Mytilus galloprovincialis Neurexin (MGAL_10B038868) [A0A8B6DK71]

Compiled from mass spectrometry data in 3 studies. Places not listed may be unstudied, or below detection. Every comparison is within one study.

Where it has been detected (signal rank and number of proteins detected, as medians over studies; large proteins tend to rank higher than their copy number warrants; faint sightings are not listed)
hemocytes — no. 120 of 1100 (1 study)
gill — no. 1200 of 3600 (1 study)
oocytes — no. 1200 of 2700 (1 study)